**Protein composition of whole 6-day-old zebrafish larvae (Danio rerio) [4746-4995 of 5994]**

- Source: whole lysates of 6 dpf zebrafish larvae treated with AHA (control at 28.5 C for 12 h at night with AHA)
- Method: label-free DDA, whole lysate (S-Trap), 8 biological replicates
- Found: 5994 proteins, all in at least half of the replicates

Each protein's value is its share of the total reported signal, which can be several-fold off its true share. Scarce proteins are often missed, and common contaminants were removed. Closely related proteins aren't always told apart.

| Symbol | Protein name | Amount (ppm) |
| --- | --- | --- |
| cb318 | Trafficking protein particle complex subunit 13 | 2.3 |
| fe11b04 | Serine/threonine-protein phosphatase 4 regulatory subunit 2-A | 2.3 |
| gbgt1l4 | Globoside alpha-1,3-N-acetylgalactosaminyltransferase 1,-like 4 | 2.3 |
| cbsa | Cystathionine beta-synthase | 2.3 |
| prkab1 | Protein kinase, AMP-activated, beta 1 non-catalytic subunit, b | 2.3 |
| si:dkey-183c2.3 | ATP-binding cassette, sub-family C (CFTR/MRP), member 9 | 2.3 |
| si:ch211-131c14.1 | Alpha-mannosidase | 2.3 |
| chat | Choline O-acetyltransferase | 2.3 |
| tmem163a | Transmembrane protein 163 | 2.3 |
| mrps2 | Mitochondrial ribosomal protein S2 | 2.3 |
| im:6895766 | Matrix AAA peptidase-interacting protein 1 | 2.3 |
| stat1a | Signal transducer and activator of transcription | 2.3 |
| zgc:100923 | Formin-binding protein 1-like | 2.3 |
| ccr6a | Chemokine (C-C motif) receptor 6a | 2.3 |
| kcnc3a | Potassium voltage-gated channel, Shaw-related subfamily, member 3a | 2.3 |
| si:ch211-146a9.3 | Ankyrin repeat and sterile alpha motif domain-containing protein 1B | 2.3 |
| cpeb4b | Cytoplasmic polyadenylation element-binding protein 4b | 2.2 |
| fb72f07 | E2F transcription factor 4 | 2.2 |
| pxnb | Paxillin | 2.2 |
| cast | Calpain inhibitor | 2.2 |
| rabl6b | RAB, member RAS oncogene family-like 6b | 2.2 |
| zgc:109975 | Integrator complex subunit 2 | 2.2 |
| zgc:153243 | ADP-ribosylation factor-like 14 effector protein | 2.2 |
| vat1l | Vesicle amine transport 1-like | 2.2 |
| kin | Kin17 DNA and RNA-binding protein | 2.2 |
| nxn | Nucleoredoxin | 2.2 |
| zgc:85715 | Translocase of outer mitochondrial membrane 40 homolog,-like | 2.2 |
| ndrg4 | NDRG family member 4 | 2.2 |
| zgc:172194 | Rho GTPase-activating protein 17b | 2.2 |
| wu:ft69e01 | Mitochondrial ribosomal protein L19 | 2.2 |
| cb771 | Major vault protein | 2.2 |
| birc6 | Baculoviral IAP repeat-containing 6 | 2.2 |
| vps51 | Vacuolar protein sorting-associated protein 51 homolog | 2.2 |
| si:rp71-17i16.4 |  | 2.2 |
| im:7137979 | Protein tyrosine phosphatase mitochondrial 1 | 2.2 |
| si:ch211-193l7.1 | Ran-binding protein 10 | 2.2 |
| sb:cb171 | Arachidonate 5-lipoxygenase b, tandem duplicate 3 | 2.2 |
| wu:fb95e09 | Glycerophosphodiester phosphodiesterase domain-containing 1 | 2.2 |
| zgc:63500 | Interferon regulatory factor 6 | 2.2 |
| zgc:136844 | MOB kinase activator 2b | 2.2 |
| si:ch211-11g18.1 | Olfactomedin 1b | 2.2 |
| im:6901724 | 39S ribosomal protein L34, mitochondrial | 2.2 |
| usp48 | Ubiquitinyl hydrolase 1 | 2.2 |
| nlgn4xa | Neuroligin 4 X-linked a | 2.2 |
| si:ch211-165e15.1 |  | 2.2 |
| A0A2R8Q2S3 | Uncharacterized protein | 2.2 |
| rbm42 | RNA-binding protein 42 | 2.2 |
| stx16 | Syntaxin 16 | 2.2 |
| nlrx1 | NLR family member X1 | 2.2 |
| celsr1a | Cadherin EGF LAG seven-pass G-type receptor 1a | 2.1 |
| tbc1d10b | TBC1 domain family, member 10b | 2.1 |
| syne1b | Spectrin repeat-containing, nuclear envelope 1b | 2.1 |
| zgc:56067 | Poly(A)-specific ribonuclease PARN | 2.1 |
| cog2 | Component of oligomeric Golgi complex 2 | 2.1 |
| fd12b09 | Mitochondrial translational initiation factor 3 | 2.1 |
| cnrip1 | CB1 cannabinoid receptor-interacting protein 1 | 2.1 |
| si:ch73-334d15.1 | UDP-glucuronosyltransferase | 2.1 |
| fak | Non-specific protein-tyrosine kinase | 2.1 |
| prpf18 | PRP18 homolog | 2.1 |
| zgc:73237 | HN1 protein | 2.1 |
| fscn2a | Fascin | 2.1 |
| zgc:77874 | Complement component 8, gamma polypeptide | 2.1 |
| p62 | Sequestosome 1 | 2.1 |
| lnpa | Limb and neural patterns a | 2.1 |
| Caspr2a | Contactin-associated protein 2a | 2.1 |
| plcl1 | Phosphoinositide phospholipase C | 2.1 |
| zgc:77486 | Perilipin | 2.1 |
| CH211-281O21.2 | Novel protein (Zgc:56637) | 2.1 |
| nol10 | Nucleolar protein 10 | 2.1 |
| sin3aa | SIN3 transcription regulator family member Aa | 2.1 |
| vwa1 | von Willebrand factor A domain-containing protein 1 | 2.1 |
| fadd | Fas (tnfrsf6)-associated via death domain | 2.1 |
| zgc:171566 | Folate gamma-glutamyl hydrolase | 2.1 |
| si:ch211-129n15.3 | ADNP homeobox 2b | 2.1 |
| ncapd2 | Condensin complex subunit 1 | 2.1 |
| nudcd3 | NudC domain-containing 3 | 2.1 |
| mark2a | Non-specific serine/threonine protein kinase | 2.1 |
| zgc:103443 | Nudix (nucleoside diphosphate-linked moiety X)-type motif 3b | 2.1 |
| unp309 | Proteasome activator subunit 2 | 2.1 |
| pou4f2/brn-3b | POU domain protein | 2.1 |
| rab22a | RAB22A, member RAS oncogene family | 2.1 |
| commd5 | COMM domain-containing protein 5 | 2.1 |
| dlg4 | Disks large homolog 4 | 2.1 |
| zmym4.2 | Si:ch211-173p18.3 | 2.1 |
| chrnb1 | Cholinergic receptor, nicotinic, beta 1 (muscle) | 2.1 |
| men1 | Menin | 2.1 |
| ivns1abpb | Influenza virus NS1A-binding protein homolog B | 2.1 |
| zgc:56622 |  | 2.1 |
| si:dkey-189p24.5 | Corrinoid adenosyltransferase | 2.1 |
| zgc:110313 | Replication factor C (activator 1) 5 | 2.1 |
| ythdc1 | YTH domain-containing 1 | 2.1 |
| apoob | MICOS complex subunit | 2.1 |
| im:7139356 | CCR4-NOT transcription complex subunit 10 | 2.1 |
| fb83e03 | 5'-nucleotidase domain-containing 2 | 2.1 |
| ccdc25 | Coiled-coil domain-containing protein 25 | 2.1 |
| cacna2d3 | Calcium channel, voltage-dependent, alpha2/delta subunit 3 | 2.1 |
| rheb | Small monomeric GTPase | 2.1 |
| fa12a04 | G patch domain-containing 8 | 2.1 |
| dnajb1b | DnaJ heat shock protein family (Hsp40) member B1b | 2.1 |
| meis2.1 | Meis homeobox 2a | 2.1 |
| mtx3 | Metaxin | 2.1 |
| serhl | Serine hydrolase-like protein | 2.1 |
| gdap1 | Ganglioside-induced differentiation-associated protein 1 | 2.1 |
| washc2c | WASH complex subunit 2C | 2 |
| magi2b | Membrane-associated guanylate kinase, WW and PDZ domain-containing 2b | 2 |
| fi47a12 | Solute carrier family 43 member 1a | 2 |
| hacl1 | 2-hydroxyacyl-CoA lyase 1 | 2 |
| rrp7a | Ribosomal RNA-processing 7 homolog A | 2 |
| si:ch211-284e20.8 | Si:ch211-284e20.8 | 2 |
| ppp2r2aa | Serine/threonine-protein phosphatase 2A 55 kDa regulatory subunit B | 2 |
| atad1b | Outer mitochondrial transmembrane helix translocase | 2 |
| plxnb1b | Plexin b1b | 2 |
| pou4f4 | POU domain protein | 2 |
| kif1aa | Kinesin family member 1Aa | 2 |
| sh3d21 | SH3 domain-containing 21 | 2 |
| ugt5f1 | UDP glucuronosyltransferase 5 family, polypeptide F1 | 2 |
| armc8 | Armadillo repeat-containing protein 8 | 2 |
| tcerg1a | Transcription elongation regulator 1a (CA150) | 2 |
| trappc2 | Trafficking protein particle complex subunit 2 | 2 |
| ppil2 | RING-type E3 ubiquitin transferase | 2 |
| fkbp5 | Peptidylprolyl isomerase | 2 |
| ergic3 | Endoplasmic reticulum-Golgi intermediate compartment protein 3 | 2 |
| dnajc3b | DnaJ (Hsp40) homolog, subfamily C, member 3b | 2 |
| lpp | LIM domain-containing preferred translocation partner in lipoma | 2 |
| scarb2c | Scavenger receptor class B, member 2c | 2 |
| si:dkey-51e6.1 | Si:dkey-51e6.1 | 2 |
| pdk3a | Protein-serine/threonine kinase | 2 |
| pigo | GPI ethanolamine phosphate transferase 3 | 2 |
| c3a.5 | Complement component c3a, duplicate 5 | 2 |
| MAPK14 | Mitogen-activated protein kinase | 2 |
| si:dkey-208b23.1 | Choline/ethanolamine phosphotransferase 1a | 2 |
| pcyox1l | Prenylcysteine oxidase 1-like | 2 |
| fundc1 | FUN14 domain-containing protein 1 | 2 |
| amdhd1 | Amidohydrolase domain-containing protein 1 | 2 |
| bat2 | Proline-rich coiled-coil 2A | 2 |
| rrp1 | Ribosomal RNA-processing 1 | 2 |
| isca2 | Iron-sulfur cluster assembly 2 | 2 |
| zgc:112146 |  | 2 |
| git1 | G protein-coupled receptor kinase-interacting ArfGAP 1 | 2 |
| trim3a | Tripartite motif-containing 3a | 2 |
| slc35b1 | Solute carrier family 35 member B1 | 2 |
| cb359 | Phosphatidylinositol glycan anchor biosynthesis, class Q | 2 |
| zgc:162335 | High mobility group 20A | 2 |
| cb420 | Cathepsin F | 2 |
| zgc:66101 | Serine/threonine-protein kinase SIK3 homolog | 2 |
| znf622 | Zinc finger protein 622 | 2 |
| nvl | Nuclear VCP-like | 2 |
| golga4 | Golgin A4 | 2 |
| si:ch1073-469d17.2 |  | 2 |
| ctnnd2b | Catenin (cadherin-associated protein), delta 2b | 1.9 |
| mgst1 | Glutathione transferase | 1.9 |
| LOC402879 | RING-type E3 ubiquitin transferase | 1.9 |
| si:dkey-27b3.2 | Si:dkey-27b3.2 | 1.9 |
| grwd1 | Glutamate-rich WD repeat-containing 1 | 1.9 |
| nrxn2a | Neurexin 2a | 1.9 |
| eif4g3b | Eukaryotic translation initiation factor 4 gamma, 3b | 1.9 |
| pank4 | Pantothenate kinase 4 (inactive) | 1.9 |
| ppp4r2b | Serine/threonine-protein phosphatase 4 regulatory subunit 2-B | 1.9 |
| depdc6 | DEP domain-containing MTOR-interacting protein | 1.9 |
| E7F2L4 | Uncharacterized protein | 1.9 |
| LOC100537538 | 1-phosphatidylinositol 4,5-bisphosphate phosphodiesterase | 1.9 |
| zgc:172319 | Trafficking protein particle complex 2-like | 1.9 |
| pias4a | E3 SUMO-protein ligase PIAS4-A | 1.9 |
| acsl4l | Acyl-CoA synthetase long chain family member 4b | 1.9 |
| ppfia2 | PTPRF-interacting protein alpha 4 | 1.9 |
| LOC568883 | AMP-binding domain-containing protein | 1.9 |
| si:ch1073-89b12.1 | EPS8-like 2 | 1.9 |
| brk1 | Probable protein BRICK1 | 1.9 |
| trim63b | Tripartite motif-containing 63b | 1.9 |
| erap1b | Aminopeptidase | 1.9 |
| A0A2R8RRX1 | Peptidase_M28 domain-containing protein | 1.9 |
| hsd11b1lb | Hydroxysteroid (11-beta) dehydrogenase 1-like b | 1.9 |
| slc7a10a | Solute carrier family 7 member 10a | 1.9 |
| cactin | Splicing factor Cactin | 1.9 |
| cyp2p6 | Cytochrome P450, family 2, subfamily P, polypeptide 6 | 1.9 |
| irgq2 | Immunity-related GTPase family, q2 | 1.9 |
| timm8a | Mitochondrial import inner membrane translocase subunit Tim8 A | 1.9 |
| mboat2b | Membrane-bound O-acyltransferase domain-containing 2b | 1.9 |
| dip2ba | Disco-interacting protein 2 homolog B-A | 1.9 |
| zgc:113307 |  | 1.9 |
| zgc:92785 | Proteasome inhibitor PI31 subunit | 1.9 |
| zgc:154020 | Immunoresponsive gene 1,-like | 1.9 |
| otud6b | Ubiquitinyl hydrolase 1 | 1.9 |
| mtm1 | Myotubularin | 1.9 |
| FKF | Kynurenine formamidase | 1.9 |
| polr1b | DNA-directed RNA polymerase I subunit RPA2 | 1.8 |
| scin | Adseverin | 1.8 |
| rimklb | Beta-citrylglutamate synthase B | 1.8 |
| tfr1b | Transferrin receptor 1b | 1.8 |
| rpz | Protein rapunzel | 1.8 |
| epb41l5 | Band 4.1-like protein 5 | 1.8 |
| dis3l2 | DIS3-like exonuclease 2 | 1.8 |
| im:7145180 | Integrin, alpha 3b | 1.8 |
| man1a1 | alpha-1,2-Mannosidase | 1.8 |
| cb907 | Dachshund a | 1.8 |
| cpne4a | Copine IVa | 1.8 |
| pphln1 | Periphilin 1 | 1.8 |
| IRb | Tyrosine-protein kinase receptor | 1.8 |
| cb524 | Rhombotin-1 | 1.8 |
| c3a.2 | Complement component c3a, duplicate 2 | 1.8 |
| si:dkey-175g6.5 | E3 ubiquitin-protein ligase listerin | 1.8 |
| zgc:153337 | LLGL scribble cell polarity complex component 1 | 1.8 |
| brunol5 | Brunol5 protein | 1.8 |
| slc25a40 | Mitochondrial glutathione transporter SLC25A40 | 1.8 |
| si:ch211-204c21.1 |  | 1.8 |
| znf704 | Zinc finger protein 704 | 1.8 |
| abcb10 | ATP-binding cassette, sub-family B (MDR/TAP), member 10 | 1.8 |
| itpk1b | Inositol-tetrakisphosphate 1-kinase b | 1.8 |
| lcat | Lecithin-cholesterol acyltransferase | 1.8 |
| commd7 | COMM domain-containing 7 | 1.8 |
| pex5 |  | 1.8 |
| si:dkey-1k23.3 | Si:dkey-1k23.3 | 1.8 |
| zgc:153240 |  | 1.8 |
| wu:fc56c02 | TBC1 domain family, member 17 | 1.8 |
| mffa | Miff domain-containing protein | 1.8 |
| noxa1 | NADPH oxidase activator 1 | 1.8 |
| zcchc8 | Zinc finger, CCHC domain-containing 8 | 1.8 |
| mcm7 | DNA replication licensing factor MCM7 | 1.8 |
| smpdl3a | Acid sphingomyelinase-like phosphodiesterase | 1.8 |
| arhgap44a |  | 1.8 |
| sco2 | Protein SCO2 homolog, mitochondrial | 1.8 |
| zgc:153663 | Abl-interactor 2a | 1.8 |
| mical3a | Protein-methionine sulfoxide oxidase mical3a | 1.8 |
| si:dkey-24l11.2 | Si:dkey-24l11.2 | 1.8 |
| atad2b | ATPase family AAA domain-containing 2B | 1.8 |
| si:dkey-121j17.3 | [Histone H3]-lysine(4) N-trimethyltransferase | 1.8 |
| csnk1g2 | Non-specific serine/threonine protein kinase | 1.8 |
| hpf1 | Histone PARylation factor 1 | 1.8 |
| hmox2b | Heme oxygenase (biliverdin-producing) | 1.8 |
| lrsam1 | Leucine-rich repeat and sterile alpha motif-containing 1 | 1.8 |
| dock7 | Dedicator of cytokinesis 7 | 1.8 |
| wu:fd02g07 | Serine incorporator 1 | 1.8 |
| plekha1b | Pleckstrin homology domain-containing, family A (phosphoinositide-binding-specific) member 1b | 1.8 |
| heatr5b | HEAT repeat-containing 5B | 1.8 |
| elmo3 | Engulfment and cell motility 3 | 1.8 |
| fj55b02 | Kinesin-like protein | 1.8 |
| plekha6 | Pleckstrin homology domain-containing, family A member 6 | 1.8 |
| rims2b | Regulating synaptic membrane exocytosis 2b | 1.8 |
| ccdc82 | Coiled-coil domain-containing 82 | 1.8 |
| wu:fa66b05 | Claudin b | 1.8 |
| pik3ca | Phosphatidylinositol-4,5-bisphosphate 3-kinase | 1.8 |
| otofb | Otoferlin b | 1.8 |
| FHA-HIT | Aprataxin | 1.8 |
| zgc:110023 | Serine/arginine repetitive matrix 2 | 1.8 |
| hddc2 | 5'-deoxynucleotidase HDDC2 | 1.7 |
| cmtm6 | CKLF-like MARVEL transmembrane domain-containing 6 | 1.7 |
| E7FDL8 | J domain-containing protein | 1.7 |
| tubgcp2 | Gamma-tubulin complex component | 1.7 |
| tmem147 | Transmembrane protein 147 | 1.7 |
| prpf4bb | PRP4 pre-mRNA-processing factor 4 homolog | 1.7 |